## Protein IMPACT (IMPACT), Sus scrofa

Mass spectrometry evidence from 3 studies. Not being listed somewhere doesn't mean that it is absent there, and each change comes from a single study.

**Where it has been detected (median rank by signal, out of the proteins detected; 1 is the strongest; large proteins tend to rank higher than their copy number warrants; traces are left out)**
  pancreas: rank 3300 of 6900 (1 study)
  pituitary gland: rank 3600 of 6400 (1 study)
  pancreatic ductal organoids: rank 5700 of 8300 (1 study)